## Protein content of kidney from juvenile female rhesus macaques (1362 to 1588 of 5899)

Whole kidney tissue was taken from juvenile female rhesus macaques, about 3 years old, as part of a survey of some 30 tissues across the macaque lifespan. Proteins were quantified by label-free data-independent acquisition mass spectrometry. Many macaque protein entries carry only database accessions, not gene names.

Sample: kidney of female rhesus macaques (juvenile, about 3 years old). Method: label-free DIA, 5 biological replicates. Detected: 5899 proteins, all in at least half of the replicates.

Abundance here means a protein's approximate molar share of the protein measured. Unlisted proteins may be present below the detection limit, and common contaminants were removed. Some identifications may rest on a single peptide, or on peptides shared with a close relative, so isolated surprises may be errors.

id,accession,protein,abundance (ppm),found in
SYNGR1,A0A1D5Q8X0,Synaptogyrin 1,52,5/5
RARS1,F7ED88,"Arginine--tRNA ligase, cytoplasmic",52,5/5
CD47,F7A802,Leukocyte surface antigen CD47,52,5/5
ARPC1A,H9FNS7,Actin-related protein 2/3 complex subunit,52,5/5
GALE,H9EVN6,UDP-glucose 4-epimerase,52,5/5
SORBS3,F7BB11,Vinexin,52,5/5
EGK_00474,G7MI10,RRM domain-containing protein,52,5/5
EGK_02797,G7N399,tRNA (uracil-5-)-methyltransferase homolog A,52,5/5
COPS4,A0A1D5Q7W7,COP9 signalosome complex subunit 4,52,5/5
EGK_01275,G7MDL8,Acyl-coenzyme A thioesterase THEM4,52,4/5
A0A1D5Q088,A0A1D5Q088,,51,5/5
CHP1,A0A1D5R6I4,Calcineurin like EF-hand protein 1,51,5/5
TBC1D13,F7FG25,TBC1 domain family member 13,51,5/5
Mamu-A1,A1JUR2,MHC class I antigen,51,5/5
KNG1,A0A1D5RJ77,Kininogen 1,51,5/5
FHL2,F6U4Q6,Four and a half LIM domains 2,51,5/5
F7DT48,F7DT48,,51,5/5
NUDT3,F6TQP3,Small ribosomal subunit protein eS10,51,5/5
GFUS,F7FLX2,GDP-L-fucose synthase,51,5/5
SRP9,G7MEF6,Signal recognition particle 9 kDa protein,51,5/5
A0A1D5QEH5,A0A1D5QEH5,,51,5/5
LSM7,F6YRH7,U6 snRNA-associated Sm-like protein LSm7,51,5/5
PTCD2,H9F309,"Pentatricopeptide repeat-containing protein 2, mitochondrial",51,5/5
F7HUG4,F7HUG4,,51,5/5
FASN,F6PYE7,Fatty acid synthase,51,5/5
A0A1D5RDY2,A0A1D5RDY2,,51,5/5
IAH1,F7EV90,Isoamyl acetate-hydrolyzing esterase 1 homolog,51,5/5
F6WHL1,F6WHL1,,51,5/5
CACYBP,F7FP94,Calcyclin-binding protein,51,5/5
MYADM,G7NN51,Myeloid-associated differentiation marker,50,5/5
A0A1D5QUZ8,A0A1D5QUZ8,,50,5/5
TNFAIP8L1,F7GS55,Tumor necrosis factor alpha-induced protein 8-like protein 1,50,5/5
ISCA2,H9EW17,"Iron-sulfur cluster assembly 2 homolog, mitochondrial",50,5/5
F7BC73,F7BC73,15-oxoprostaglandin 13-reductase,50,4/5
HP1BP3,F7FSW1,Heterochromatin protein 1-binding protein 3,50,5/5
ARSB,A0A1D5RJP5,Arylsulfatase B,50,5/5
MYL3,A0A1D5RAU6,Myosin light chain 3,50,5/5
ETHE1,G7NM78,"Persulfide dioxygenase ETHE1, mitochondrial",50,5/5
DBNL,H9FTD9,Drebrin-like protein,50,5/5
TMEM97,G7NGI6,Transmembrane protein 97,50,5/5
G7NGU1,G7NGU1,,50,5/5
OPA1,A0A1D5QJA5,"Dynamin-like GTPase OPA1, mitochondrial",50,5/5
A0A1D5R848,A0A1D5R848,,50,5/5
A0A1D5R4Q7,A0A1D5R4Q7,,50,5/5
KANSL1L,G7N8T6,"Long-chain specific acyl-CoA dehydrogenase, mitochondrial",50,5/5
PSMB5,G7MX33,Proteasome subunit beta,49,5/5
DUSP3,F7C5I2,Dual specificity protein phosphatase,49,5/5
CARS2,H9F349,"Probable cysteine--tRNA ligase, mitochondrial",49,5/5
F7HQT5,F7HQT5,,49,5/5
COA1,F6RAG8,Cytochrome c oxidase assembly factor 1,49,5/5
NAP1L4,A0A1D5R076,Nucleosome assembly protein 1 like 4,49,5/5
GGCT,F7E821,Gamma-glutamylcyclotransferase,49,5/5
HIST1H4H,H9FCA9,Histone H4,49,3/5
A0A1D5Q9Z0,A0A1D5Q9Z0,,49,5/5
ZADH2,H9EWL2,15-oxoprostaglandin 13-reductase,49,5/5
EGK_10207,G7NLZ0,Paralemmin-3,49,5/5
NARS1,A0A1D5QCG7,"Asparagine--tRNA ligase, cytoplasmic",49,5/5
LMAN1,F6SS58,"Lectin, mannose binding 1",49,5/5
CMAS,F7H7Q2,N-acylneuraminate cytidylyltransferase,49,5/5
C1orf69,H9F3M4,"Putative transferase CAF17, mitochondrial",49,5/5
ESYT1,A0A1D5QPB7,Extended synaptotagmin-1,48,5/5
PRAF2,G7NR88,PRA1 family protein,48,5/5
LSM6,F7GFC7,U6 snRNA-associated Sm-like protein LSm6,48,5/5
CNN3,F7G309,Calponin,48,5/5
A0A1D5Q4G7,A0A1D5Q4G7,,48,5/5
A0A1D5Q933,A0A1D5Q933,,48,5/5
TPT1,A0A1D5R125,Translationally-controlled tumor protein,48,5/5
FECH,A0A1D5R8B8,Ferrochelatase,48,5/5
PALM,A0A1D5Q535,Paralemmin-1,48,5/5
COPB1,G7NDV5,Coatomer subunit beta,48,5/5
PDK2,G7NHF8,Protein-serine/threonine kinase,47,5/5
FARSB,H9ESI1,Phenylalanine--tRNA ligase beta subunit,47,5/5
F7GX08,F7GX08,,47,5/5
DPT,G7MF99,Dermatopontin,47,5/5
F7FQN1,F7FQN1,,47,5/5
CCDC22,F7FCZ3,Coiled-coil domain-containing protein 22,47,5/5
RPL3,F6R318,60S ribosomal protein L3,47,5/5
A0A1D5Q0P6,A0A1D5Q0P6,,47,5/5
H9FPV3,H9FPV3,,47,5/5
F7DKI0,F7DKI0,Ig-like domain-containing protein,47,5/5
NDUFB1,F6XBM3,NADH dehydrogenase [ubiquinone] 1 beta subcomplex subunit 1,47,5/5
RAB1A,F7E770,"RAB1A, member RAS onco family",47,5/5
A0A1D5Q5D5,A0A1D5Q5D5,,47,5/5
SERPINA3,F6SL79,Alpha-1-antichymotrypsin,47,5/5
EPCAM,F7EB13,Epithelial cell adhesion molecule,47,5/5
A0A1D5QDY1,A0A1D5QDY1,,47,5/5
EGK_15656,G7MSR9,Large ribosomal subunit protein uL6,47,5/5
A0A1D5RB34,A0A1D5RB34,,47,5/5
A0A1D5R3Q2,A0A1D5R3Q2,,47,5/5
FMNL3,A0A1D5QJ69,Formin like 3,47,5/5
CLEC3B,F6T0W5,C-type lectin domain family 3 member B,47,5/5
AQP3,F7EHP2,Aquaporin-3,47,5/5
HDHD2,H9EV26,Haloacid dehalogenase-like hydrolase domain-containing protein 2,46,5/5
MRPL19,G7NAG1,Large ribosomal subunit protein bL19m,46,5/5
ANP32B,A0A1D5Q4B1,Acidic leucine-rich nuclear phosphoprotein 32 family member,46,5/5
UROD,G7MGP2,Uroporphyrinogen decarboxylase,46,5/5
PSMD11,G7NGU5,26S proteasome non-ATPase regulatory subunit 11,46,5/5
A0A1D5Q2C4,A0A1D5Q2C4,,46,5/5
RBM8A,F7GPQ9,RNA-binding protein 8A,46,5/5
KIF5B,G7N1U0,Kinesin-like protein,46,5/5
A0A1D5QQM1,A0A1D5QQM1,,46,5/5
EGK_12965,G7NQP0,AP-1 complex subunit gamma,46,5/5
PREP,F6ZLE6,Prolyl endopeptidase,46,5/5
EGK_02109,G7MFN7,Nidogen-1,46,5/5
PTGES2,F7HPE9,Prostaglandin E synthase 2,46,5/5
A0A1D5Q782,A0A1D5Q782,,46,5/5
A0A1D5R708,A0A1D5R708,,46,5/5
GRPEL1,F6PNE3,GrpE protein homolog,46,5/5
F7HEQ3,F7HEQ3,,46,5/5
H9H302,H9H302,Immunoglobulin lambda variable 3-9,46,5/5
F6QL03,F6QL03,,46,5/5
LAMTOR3,G7MTI2,Ragulator complex protein LAMTOR3,46,5/5
IDH3B,F6URC2,"Isocitrate dehydrogenase [NAD] subunit, mitochondrial",45,5/5
GIMAP4,F6W7B1,"GTPase, IMAP family member 4",45,5/5
SLC13A3,A0A1D5Q3G7,Solute carrier family 13 member 3,45,5/5
SLC36A2,F7GB80,Solute carrier family 36 member 2,45,5/5
CPNE3,A0A1D5R0P5,Copine-3,45,5/5
EGK_14339,G7MNG0,Amine oxidase,45,4/5
CRK,H9FQ57,Adapter molecule crk,45,5/5
EGK_09273,G7NK12,von Willebrand factor A domain-containing protein 8,45,5/5
API5,A0A1D5R2W1,Apoptosis inhibitor 5,45,5/5
CHMP5,A0A1D5Q4W1,Charged multivesicular body protein 5,45,5/5
PSMC6,H9FXF5,26S proteasome regulatory subunit 10B,45,5/5
EGK_10563,G7NMX7,26S proteasome non-ATPase regulatory subunit 8,45,5/5
PLPP3,F6WFB2,Phospholipid phosphatase 3,45,5/5
RETSAT,H9Z3H1,"All-trans-retinol 13,14-reductase",45,5/5
CAVIN1,G7NIL2,Caveolae associated protein 1,45,5/5
PTGDS,F7EEW0,Prostaglandin-H2 D-isomerase,45,5/5
MLEC,F7HJM2,Malectin,45,5/5
EGK_12791,G7NPB8,Carboxylic ester hydrolase,45,5/5
FKBP4,H9ERN7,peptidylprolyl isomerase,45,5/5
A0A1D5QVT3,A0A1D5QVT3,,45,5/5
FERMT2,G7MXX4,Fermitin family homolog 2 isoform 2,45,5/5
CLTRN,F7AH22,"Collectrin, amino acid transport regulator",45,5/5
CLPTM1,A0A1D5QEJ8,CLPTM1 regulator of GABA type A receptor forward trafficking,45,5/5
SLC25A20,F6Q4M5,Mitochondrial carnitine/acylcarnitine carrier protein,45,5/5
EGK_20470,G7NR76,Protein deacetylase HDAC6,45,5/5
NMT1,A0A1D5QTZ0,Glycylpeptide N-tetradecanoyltransferase,44,5/5
USP14,A0A1D5QG07,Ubiquitin carboxyl-terminal hydrolase,44,5/5
DAZAP1,F7DU86,Cold-inducible RNA-binding protein,44,5/5
PPME1,F7HS20,Protein phosphatase methylesterase 1,44,5/5
LOC705696,G7NQG9,Eukaryotic translation initiation factor 3 subunit C,44,5/5
EGK_18389,G7MYU3,Acylphosphatase,44,5/5
CSE1L,F7AUV0,Exportin-2,44,5/5
ATP6AP1,I2CYP6,ATPase H+ transporting accessory protein 1,44,5/5
AP3M2,G7MZ72,AP-3 complex subunit mu-2,44,5/5
UXT,F7A1Y5,Protein UXT,44,5/5
CAPS,F7HI93,Calcyphosin,44,5/5
PTCD3,F7AG04,Small ribosomal subunit protein mS39,44,5/5
APPL2,H9EUV7,DCC-interacting protein 13-beta,44,5/5
COPG1,F6Z238,Coatomer subunit gamma,44,5/5
SUGT1,F7FZ92,Protein SGT1 homolog,44,5/5
LIMS1,F7GXN4,LIM and senescent cell antigen-like-containing domain protein,44,5/5
RPL10,F7GKJ8,Ribosomal protein L10,44,5/5
FBLN1,F6PLV7,Fibulin-1,44,5/5
ATP6V1C2,F6RHI9,V-type proton ATPase subunit C,44,5/5
RPL4,F7C322,Large ribosomal subunit protein uL4,44,5/5
HDHD5,F6S2T2,Haloacid dehalogenase-like hydrolase domain-containing 5,44,5/5
NT5C2,F7GXG1,Cytosolic purine 5'-nucleotidase,44,5/5
HYOU1,A0A1D5QH14,Hypoxia up-regulated protein 1,43,5/5
RAB13,I0FJZ6,Ras-related protein Rab-13,43,5/5
ECHDC1,F7GUC9,Ethylmalonyl-CoA decarboxylase,43,5/5
F6W4A3,F6W4A3,,43,5/5
C1QC,F7HEL0,Complement C1q C chain,43,5/5
PSMD14,A0A1D5Q405,26S proteasome non-ATPase regulatory subunit 14,43,5/5
EGK_04326,G7N699,GOLD domain-containing protein,43,5/5
EGK_01687,G7MEN0,40S ribosomal protein S25,43,5/5
PLXNB2,F7E8S5,Plexin-B2,43,5/5
REEP6,I0FWF5,Receptor expression-enhancing protein,43,5/5
RAB41,F6SLP5,"RAB41, member RAS onco family",43,5/5
A0A1D5RBJ0,A0A1D5RBJ0,,43,5/5
RBM47,F7GWI0,RNA-binding protein 47,42,5/5
FLNC,A0A1D5QPK8,Filamin C,42,5/5
ITIH2,F7A9T8,Inter-alpha-trypsin inhibitor heavy chain 2,42,5/5
PCMT1,F7GFV8,Protein-L-isoaspartate O-methyltransferase,42,5/5
DLG1,F6VPE3,Disks large homolog 1,42,5/5
SAFB2,A0A1D5R145,Scaffold attachment factor B2,42,5/5
HNRNPL,F7AN89,Heteroous nuclear ribonucleoprotein L,42,5/5
RAB10,G7N9K6,small monomeric GTPase,42,5/5
STARD10,A0A1D5RCW9,StAR related lipid transfer domain containing 10,42,5/5
PMM2,A0A1D5QBK6,Phosphomannomutase,42,5/5
A0A1D5QKX0,A0A1D5QKX0,,42,5/5
WARS2,G7MG05,"Tryptophan--tRNA ligase, mitochondrial",42,5/5
PSMD6,F7GFM2,26S proteasome non-ATPase regulatory subunit 6,42,5/5
G7NSK0,G7NSK0,,42,5/5
LOC715687,A0A1D5Q3B0,Phosphoserine phosphatase,42,5/5
GGT5,H9Z2M1,Glutathione hydrolase 5 proenzyme,42,5/5
A0A1D5RC58,A0A1D5RC58,,42,5/5
RPL6,F6WKH0,60S ribosomal protein L6,42,5/5
A0A1D5QQE1,A0A1D5QQE1,,42,5/5
A0A1D5QGI9,A0A1D5QGI9,,42,5/5
LOC706710,G7NGN4,Large ribosomal subunit protein mL62,41,5/5
SNX9,A0A1D5QX94,Sorting nexin,41,5/5
PSMD3,F6UFI7,26S proteasome non-ATPase regulatory subunit 3,41,5/5
PSME2,F7FF43,Proteasome activator complex subunit 2,41,5/5
EGK_20384,G7NSZ6,Peptidyl-prolyl cis-trans isomerase D,41,5/5
RPL5,A0A1D5R2X3,Large ribosomal subunit protein uL18,41,5/5
EGK_19765,G7N293,small monomeric GTPase,41,5/5
SAMHD1,F6WNQ8,Deoxynucleoside triphosphate triphosphohydrolase SAMHD1,41,5/5
SARS2,H9EXI9,"Serine--tRNA ligase, mitochondrial",41,5/5
F7H4L0,F7H4L0,,41,5/5
GPT2,F7FK03,alanine transaminase,41,5/5
FLOT1,G7MRG3,Flotillin,41,5/5
CP,F7GFB4,Ceruloplasmin,41,5/5
MRPS23,F7FWQ8,Small ribosomal subunit protein mS23,41,5/5
EGK_05904,G7NBU8,Large ribosomal subunit protein bL21m,41,5/5
F6RSH7,F6RSH7,,41,5/5
SLC26A1,F7HE34,Solute carrier family 26 member 1,41,5/5
LAMTOR1,F6V8N1,Ragulator complex protein LAMTOR1,41,5/5
PML,H9ZA72,Protein PML,41,5/5
LOC702125,F7G6G0,AAA+ ATPase domain-containing protein,40,5/5
ANKFY1,A0A1D5QTD3,Rabankyrin-5,40,5/5
RBM45,F6UTG6,RNA-binding protein 45,40,5/5
RAP1A,F7GH95,small monomeric GTPase,40,5/5
COQ3,G7MPZ2,"Ubiquinone biosynthesis O-methyltransferase, mitochondrial",40,5/5
XPNPEP1,H9ZD83,Xaa-Pro aminopeptidase 1,40,5/5
MRPL24,F7HPI2,Large ribosomal subunit protein uL24m,40,5/5
A0A1D5QSQ9,A0A1D5QSQ9,,40,5/5
TM9SF3,A0A1D5QZT3,Transmembrane 9 superfamily member,40,5/5
SLC37A4,G7NCE1,Glucose-6-phosphate translocase isoform 2,40,5/5
HNRNPF,F6UEF5,Heterogeneous nuclear ribonucleoprotein F,40,5/5
CZIB,F6SJD2,CXXC motif containing zinc binding protein,40,5/5
ARHGDIB,G7N6F2,Rho GDP dissociation inhibitor beta,40,5/5
SSBP1,A0A1D5QD86,"Single-stranded DNA-binding protein, mitochondrial",40,5/5
NSDHL,G7NS05,"Sterol-4-alpha-carboxylate 3-dehydrogenase, decarboxylating",40,5/5
FLAD1,F6VZZ3,FAD synthase,40,5/5
CLINT1,F7B3Z0,Clathrin interactor 1,40,5/5